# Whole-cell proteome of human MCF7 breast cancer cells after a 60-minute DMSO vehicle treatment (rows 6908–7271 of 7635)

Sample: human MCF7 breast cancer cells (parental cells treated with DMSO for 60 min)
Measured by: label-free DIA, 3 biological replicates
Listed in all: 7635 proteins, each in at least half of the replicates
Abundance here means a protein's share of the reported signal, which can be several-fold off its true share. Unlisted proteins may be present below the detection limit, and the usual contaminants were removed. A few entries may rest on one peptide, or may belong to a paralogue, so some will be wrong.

NFIB [O00712]: 1.9 ppm
ABLIM1 [O14639]: 1.9 ppm
GRB10 [Q13322]: 1.9 ppm
SLC39A3 [Q9BRY0]: 1.9 ppm
MUS81 [Q96NY9]: 1.9 ppm
CTTNBP2NL [Q9P2B4]: 1.9 ppm
EPC2 [Q52LR7]: 1.9 ppm
MPC1 [Q9Y5U8]: 1.9 ppm
KDM6A [O15550]: 1.9 ppm
TAF5L [O75529]: 1.9 ppm
C18orf21 [Q32NC0]: 1.9 ppm
ARL13B [Q3SXY8]: 1.9 ppm
JPH1 [Q9HDC5]: 1.9 ppm
NBEA [Q8NFP9]: 1.9 ppm
C6orf47 [O95873]: 1.9 ppm
ARL5A [Q9Y689]: 1.9 ppm
FAM169A [Q9Y6X4]: 1.9 ppm
TMPPE [Q6ZT21]: 1.9 ppm
FBXW5 [Q969U6]: 1.9 ppm
CREBBP [Q92793]: 1.9 ppm
SMPD1 [P17405]: 1.9 ppm
LDB3 [O75112]: 1.9 ppm
TTC21B [Q7Z4L5]: 1.8 ppm
WDR83 [Q9BRX9]: 1.8 ppm
SLC66A2 [Q8N2U9]: 1.8 ppm
TBC1D2 [Q9BYX2]: 1.8 ppm
C1GALT1C1 [Q96EU7]: 1.8 ppm
STK35 [Q8TDR2]: 1.8 ppm
FOXJ2 [Q9P0K8]: 1.8 ppm
ATP11B [Q9Y2G3]: 1.8 ppm
MITD1 [Q8WV92]: 1.8 ppm
UBE2B [P63146]: 1.8 ppm
RNF139 [Q8WU17]: 1.8 ppm
ZMAT2 [Q96NC0]: 1.8 ppm
ACVR1B [P36896]: 1.8 ppm
GPX3 [P22352]: 1.8 ppm
B4GALT3 [O60512]: 1.8 ppm
TCP11L1 [Q9NUJ3]: 1.8 ppm
MAGED1 [Q9Y5V3]: 1.8 ppm
LYPD3 [O95274]: 1.8 ppm
ARHGEF28 [Q8N1W1]: 1.8 ppm
SLC25A26 [Q70HW3]: 1.8 ppm
KANSL2 [Q9H9L4]: 1.8 ppm
SHC2 [P98077]: 1.8 ppm
FLVCR2 [Q9UPI3]: 1.8 ppm
MAP4K4 [O95819]: 1.8 ppm
NPDC1 [Q9NQX5]: 1.8 ppm
MMP15 [P51511]: 1.8 ppm
C1orf43 [Q9BWL3]: 1.8 ppm
CCNYL1 [Q8N7R7]: 1.8 ppm
MTNAP1 [Q9BSJ5]: 1.8 ppm
KLHL25 [Q9H0H3]: 1.8 ppm
TRIM41 [Q8WV44]: 1.8 ppm
ENTPD5 [O75356]: 1.8 ppm
CNKSR1 [Q969H4]: 1.8 ppm
BCOR [Q6W2J9]: 1.7 ppm
FBXO46 [Q6PJ61]: 1.7 ppm
SLC25A38 [Q96DW6]: 1.7 ppm
DONSON [Q9NYP3]: 1.7 ppm
NR1H3 [Q13133]: 1.7 ppm
ABHD17C [Q6PCB6]: 1.7 ppm
SLC9A7 [Q96T83]: 1.7 ppm
KIF18A [Q8NI77]: 1.7 ppm
MYBL2 [P10244]: 1.7 ppm
MAGED4 [Q96JG8]: 1.7 ppm
MAP6D1 [Q9H9H5]: 1.7 ppm
SYNGR3 [O43761]: 1.7 ppm
RMND5B [Q96G75]: 1.7 ppm
CINP [Q9BW66]: 1.7 ppm
DCAF16 [Q9NXF7]: 1.7 ppm
CFAP418 [Q96NL8]: 1.7 ppm
DALRD3 [Q5D0E6]: 1.7 ppm
DTWD1 [Q8N5C7]: 1.7 ppm
TRAF3IP2 [O43734]: 1.7 ppm
ZNF689 [Q96CS4]: 1.7 ppm
RDH10 [Q8IZV5]: 1.7 ppm
LMBRD1 [Q9NUN5]: 1.7 ppm
WASF3 [Q9UPY6]: 1.7 ppm
MAGI1 [Q96QZ7]: 1.7 ppm
AREL1 [O15033]: 1.7 ppm
ABCD4 [O14678]: 1.7 ppm
DMAC1 [Q96GE9]: 1.7 ppm
OPTN [Q96CV9]: 1.7 ppm
UPK3BL1/UPK3BL2 [B0FP48]: 1.7 ppm
PIP5K1C [O60331]: 1.7 ppm
LRP1 [Q07954]: 1.7 ppm
PTK2B [Q14289]: 1.7 ppm
VIL1 [P09327]: 1.7 ppm
DYNC2LI1 [Q8TCX1]: 1.7 ppm
SH3YL1 [Q96HL8]: 1.6 ppm
STIM2 [Q9P246]: 1.6 ppm
TOB1 [P50616]: 1.6 ppm
TAF9 [Q16594]: 1.6 ppm
LYSMD1 [Q96S90]: 1.6 ppm
SPOP [O43791]: 1.6 ppm
HSPG2 [P98160]: 1.6 ppm
CASP4 [P49662]: 1.6 ppm
RFXAP [O00287]: 1.6 ppm
PLXNA2 [O75051]: 1.6 ppm
PCGF5 [Q86SE9]: 1.6 ppm
ELOVL6 [Q9H5J4]: 1.6 ppm
MTMR10 [Q9NXD2]: 1.6 ppm
SGSM3 [Q96HU1]: 1.6 ppm
NET1 [Q7Z628]: 1.6 ppm
FER [P16591]: 1.6 ppm
MAFG [O15525]: 1.6 ppm
SINHCAF [Q9NP50]: 1.6 ppm
CNKSR2 [Q8WXI2]: 1.6 ppm
DUSP22 [Q9NRW4]: 1.6 ppm
CENPO [Q9BU64]: 1.6 ppm
VHL [P40337]: 1.6 ppm
OSGEPL1 [Q9H4B0]: 1.6 ppm
KAT6B [Q8WYB5]: 1.6 ppm
KLHL9 [Q9P2J3]: 1.6 ppm
CDC42SE1 [Q9NRR8]: 1.6 ppm
INSL6 [Q9Y581]: 1.6 ppm
ZBTB11 [O95625]: 1.6 ppm
E2F6 [O75461]: 1.6 ppm
PUSL1 [Q8N0Z8]: 1.6 ppm
COPRS [Q9NQ92]: 1.6 ppm
ZFAND5 [O76080]: 1.6 ppm
ZNF385A [Q96PM9]: 1.6 ppm
MRFAP1L2 [B2RBV5]: 1.5 ppm
AOC1 [P19801]: 1.5 ppm
CELSR1 [Q9NYQ6]: 1.5 ppm
SLC49A4 [Q96SL1]: 1.5 ppm
ST7 [Q9NRC1]: 1.5 ppm
CLDN1 [O95832]: 1.5 ppm
PLEKHG2 [Q9H7P9]: 1.5 ppm
ALKBH3 [Q96Q83]: 1.5 ppm
CKAP2L [Q8IYA6]: 1.5 ppm
DUSP8 [Q13202]: 1.5 ppm
DEPDC5 [O75140]: 1.5 ppm
CEP350 [Q5VT06]: 1.5 ppm
BBX [Q8WY36]: 1.5 ppm
USP30 [Q70CQ3]: 1.5 ppm
CENPN [Q96H22]: 1.5 ppm
TTC9 [Q92623]: 1.5 ppm
ARHGEF5 [Q12774]: 1.5 ppm
TDRD1 [Q9BXT4]: 1.5 ppm
RAPGEF2 [Q9Y4G8]: 1.5 ppm
MAT1A [Q00266]: 1.5 ppm
GRB7 [Q14451]: 1.5 ppm
TNFRSF10B [O14763]: 1.5 ppm
NUFIP1 [Q9UHK0]: 1.5 ppm
NSRP1 [Q9H0G5]: 1.5 ppm
TFDP3 [Q5H9I0]: 1.5 ppm
NFIA [Q12857]: 1.5 ppm
ZNF791 [Q3KP31]: 1.5 ppm
IFT46 [Q9NQC8]: 1.5 ppm
SH3BGRL2 [Q9UJC5]: 1.5 ppm
C3orf33 [Q6P1S2]: 1.5 ppm
ATG14 [Q6ZNE5]: 1.5 ppm
SARAF [Q96BY9]: 1.5 ppm
TMEM138 [Q9NPI0]: 1.5 ppm
CRELD1 [Q96HD1]: 1.5 ppm
MED11 [Q9P086]: 1.4 ppm
DAP [P51397]: 1.4 ppm
DEPDC1B [Q8WUY9]: 1.4 ppm
CPEB2 [Q7Z5Q1]: 1.4 ppm
OSGIN1 [Q9UJX0]: 1.4 ppm
LTO1 [Q8WV07]: 1.4 ppm
USP25 [Q9UHP3]: 1.4 ppm
CHCHD5 [Q9BSY4]: 1.4 ppm
TLCD4 [Q96MV1]: 1.4 ppm
ABCC10 [Q5T3U5]: 1.4 ppm
IRF2 [P14316]: 1.4 ppm
VAMP4 [O75379]: 1.4 ppm
NCOA7 [Q8NI08]: 1.4 ppm
FAM200C [Q8IZ13]: 1.4 ppm
ST6GALNAC2 [Q9UJ37]: 1.4 ppm
USP6NL [Q92738]: 1.4 ppm
NIPAL1 [Q6NVV3]: 1.4 ppm
MPPED2 [Q15777]: 1.4 ppm
JMJD7 [P0C870]: 1.4 ppm
RNF41 [Q9H4P4]: 1.4 ppm
SEMA4D [Q92854]: 1.4 ppm
IMMP2L [Q96T52]: 1.4 ppm
VPS13D [Q5THJ4]: 1.4 ppm
NRBF2 [Q96F24]: 1.4 ppm
ABCG1 [P45844]: 1.4 ppm
RGS3 [P49796]: 1.4 ppm
LRRC14 [Q15048]: 1.4 ppm
BRSK2 [Q8IWQ3]: 1.4 ppm
ZMIZ2 [Q8NF64]: 1.4 ppm
AGO3 [Q9H9G7]: 1.4 ppm
PKNOX1 [P55347]: 1.4 ppm
NEIL3 [Q8TAT5]: 1.4 ppm
BMP2K [Q9NSY1]: 1.4 ppm
INIP [Q9NRY2]: 1.4 ppm
ADCY3 [O60266]: 1.4 ppm
SYT1 [P21579]: 1.4 ppm
KATNAL1 [Q9BW62]: 1.4 ppm
C6orf136 [Q5SQH8]: 1.4 ppm
FRAS1 [Q86XX4]: 1.3 ppm
UTRN [P46939]: 1.3 ppm
STON2 [Q8WXE9]: 1.3 ppm
OSTM1 [Q86WC4]: 1.3 ppm
SATB2 [Q9UPW6]: 1.3 ppm
NOMO2 [Q5JPE7]: 1.3 ppm
RNF138 [Q8WVD3]: 1.3 ppm
RBFOX2 [O43251]: 1.3 ppm
ZNG1B [Q8IUF1]: 1.3 ppm
WDSUB1 [Q8N9V3]: 1.3 ppm
TCEAL3 [Q969E4]: 1.3 ppm
MIS12 [Q9H081]: 1.3 ppm
OGN [P20774]: 1.3 ppm
SESTD1 [Q86VW0]: 1.3 ppm
TMEM69 [Q5SWH9]: 1.3 ppm
ZNF146 [Q15072]: 1.3 ppm
EDN3 [P14138]: 1.3 ppm
ZNF580 [Q9UK33]: 1.3 ppm
AGTPBP1 [Q9UPW5]: 1.3 ppm
PIK3R3 [Q92569]: 1.3 ppm
XPR1 [Q9UBH6]: 1.3 ppm
TRIM16L [Q309B1]: 1.3 ppm
PANX1 [Q96RD7]: 1.3 ppm
HMGN5 [P82970]: 1.3 ppm
C5orf24 [Q7Z6I8]: 1.3 ppm
IFT80 [Q9P2H3]: 1.3 ppm
ZNF460 [Q14592]: 1.3 ppm
VPS54 [Q9P1Q0]: 1.3 ppm
YAF2 [Q8IY57]: 1.3 ppm
POC5 [Q8NA72]: 1.3 ppm
BRPF3 [Q9ULD4]: 1.3 ppm
ASPHD1 [Q5U4P2]: 1.3 ppm
MLXIPL [Q9NP71]: 1.3 ppm
CAMKK1 [Q8N5S9]: 1.3 ppm
CELF2 [O95319]: 1.3 ppm
ANKRD44 [Q8N8A2]: 1.3 ppm
TTC31 [Q49AM3]: 1.3 ppm
FMOD [Q06828]: 1.3 ppm
EXOG [Q9Y2C4]: 1.2 ppm
GPC4 [O75487]: 1.2 ppm
RSPRY1 [Q96DX4]: 1.2 ppm
TFPI [P10646]: 1.2 ppm
TAF10 [Q12962]: 1.2 ppm
TMEM127 [O75204]: 1.2 ppm
TMEM106C [Q9BVX2]: 1.2 ppm
KDF1 [Q8NAX2]: 1.2 ppm
AMOTL2 [Q9Y2J4]: 1.2 ppm
LPCAT2 [Q7L5N7]: 1.2 ppm
ADAT2 [Q7Z6V5]: 1.2 ppm
NINJ1 [Q92982]: 1.2 ppm
CTBS [Q01459]: 1.2 ppm
CPQ [Q9Y646]: 1.2 ppm
RAMACL/RAMAC [A0A3B3IU46]: 1.2 ppm
POLM [Q9NP87]: 1.2 ppm
ATPSCKMT [Q6P4H8]: 1.2 ppm
NR2F1 [P10589]: 1.2 ppm
HMGN2 [P05204]: 1.2 ppm
RYR3 [Q15413]: 1.2 ppm
TMEM183A [Q8IXX5]: 1.2 ppm
FUT11 [Q495W5]: 1.2 ppm
ZRANB3 [Q5FWF4]: 1.2 ppm
AKR1C4 [P17516]: 1.2 ppm
GORAB [Q5T7V8]: 1.2 ppm
ZMYND11 [Q15326]: 1.2 ppm
TRAF3 [Q13114]: 1.2 ppm
SCOC [Q9UIL1]: 1.2 ppm
FASTK [Q14296]: 1.2 ppm
KDM8 [Q8N371]: 1.2 ppm
CGAS [Q8N884]: 1.2 ppm
ZNF740 [Q8NDX6]: 1.2 ppm
SH3BP5 [O60239]: 1.2 ppm
OBSL1 [O75147]: 1.2 ppm
JRK [O75564]: 1.2 ppm
TINCR [A0A2R8Y7D0]: 1.2 ppm
TICRR [Q7Z2Z1]: 1.2 ppm
E2F4 [Q16254]: 1.2 ppm
C1orf50 [Q9BV19]: 1.2 ppm
MRTFA [Q969V6]: 1.2 ppm
PLA2G12A [Q9BZM1]: 1.1 ppm
DCUN1D4 [Q92564]: 1.1 ppm
CDC7 [O00311]: 1.1 ppm
CASTOR1 [Q8WTX7]: 1.1 ppm
AGAP1 [Q9UPQ3]: 1.1 ppm
DDX11 [Q96FC9]: 1.1 ppm
TTC12 [Q9H892]: 1.1 ppm
BPGM [P07738]: 1.1 ppm
MGAM2 [Q2M2H8]: 1.1 ppm
GPS2 [Q13227]: 1.1 ppm
SETD6 [Q8TBK2]: 1.1 ppm
DGCR2 [P98153]: 1.1 ppm
RPAIN [Q86UA6]: 1.1 ppm
FBXO44 [Q9H4M3]: 1.1 ppm
BCAR3 [O75815]: 1.1 ppm
CCNQ [Q8N1B3]: 1.1 ppm
TNFAIP8 [O95379]: 1.1 ppm
ASB9 [Q96DX5]: 1.1 ppm
TMEM120B [A0PK00]: 1.1 ppm
SERPINB5 [P36952]: 1.1 ppm
FAM174B [Q3ZCQ3]: 1.1 ppm
GABPB1 [Q06547]: 1.1 ppm
STC2 [O76061]: 1.1 ppm
PCGF6 [Q9BYE7]: 1.1 ppm
PLEKHM2 [Q8IWE5]: 1.1 ppm
ZFYVE9 [O95405]: 1.1 ppm
TFAP2A [P05549]: 1.1 ppm
GTF3C6 [Q969F1]: 1.1 ppm
TCEA2 [Q15560]: 1.1 ppm
ZDHHC7 [Q9NXF8]: 1.1 ppm
ANTXR1 [Q9H6X2]: 1.1 ppm
PPP1R16A [Q96I34]: 1.1 ppm
PSEN2 [P49810]: 1.1 ppm
DNAJB4 [Q9UDY4]: 1.1 ppm
GTPBP2 [Q9BX10]: 1.1 ppm
SAMD11 [Q96NU1]: 1.1 ppm
IFT43 [Q96FT9]: 1.1 ppm
HIPK1 [Q86Z02]: 1.1 ppm
CLTCL1 [P53675]: 1.1 ppm
IL6ST [P40189]: 1.1 ppm
BST2 [Q10589]: 1.1 ppm
APC [P25054]: 1.1 ppm
MED13L [Q71F56]: 1 ppm
MAP2K5 [Q13163]: 1 ppm
KCNH2 [Q12809]: 1 ppm
GSTM2 [P28161]: 1 ppm
SSX2IP [Q9Y2D8]: 1 ppm
HELB [Q8NG08]: 1 ppm
SLC45A4 [Q5BKX6]: 1 ppm
TRAF3IP1 [Q8TDR0]: 1 ppm
GAS2L3 [Q86XJ1]: 1 ppm
CPN1 [P15169]: 1 ppm
TBC1D25 [Q3MII6]: 1 ppm
TEPSIN [Q96N21]: 1 ppm
TMEM185B [Q9H7F4]: 1 ppm
KLHL7 [Q8IXQ5]: 1 ppm
ZFHX3 [Q15911]: 1 ppm
FBXL8 [Q96CD0]: 1 ppm
RFXANK [O14593]: 1 ppm
ACOT2 [P49753]: 1 ppm
MATK [P42679]: 1 ppm
NKIRAS1 [Q9NYS0]: 1 ppm
PPP2R3A [Q06190]: 1 ppm
ITGB1BP1 [O14713]: 1 ppm
BIRC5 [O15392]: 1 ppm
RNF185 [Q96GF1]: 1 ppm
CENPQ [Q7L2Z9]: 1 ppm
BTBD6 [Q96KE9]: 1 ppm
ROR2 [Q01974]: 0.99 ppm
MPP2 [Q14168]: 0.99 ppm
WDCP [Q9H6R7]: 0.98 ppm
GPBP1L1 [Q9HC44]: 0.98 ppm
ZNF214 [Q9UL59]: 0.98 ppm
KXD1 [Q9BQD3]: 0.97 ppm
MYL6B [P14649]: 0.97 ppm
OOSP4B [A0A2R8Y4Y8]: 0.97 ppm
TMOD2 [Q9NZR1]: 0.96 ppm
DENND4A [Q7Z401]: 0.96 ppm
WEE1 [P30291]: 0.96 ppm
CDH23 [Q9H251]: 0.96 ppm
EEPD1 [Q7L9B9]: 0.95 ppm
ERN1 [O75460]: 0.95 ppm
C11orf52 [Q96A22]: 0.95 ppm
PIGL [Q9Y2B2]: 0.94 ppm
PAAT [Q9H8K7]: 0.94 ppm
CLCN2 [P51788]: 0.94 ppm
SLC39A8 [Q9C0K1]: 0.94 ppm
BORCS5 [Q969J3]: 0.93 ppm
DYNC2I1 [Q8WVS4]: 0.93 ppm
UBXN8 [O00124]: 0.92 ppm
ASAP3 [Q8TDY4]: 0.92 ppm
TIPIN [Q9BVW5]: 0.91 ppm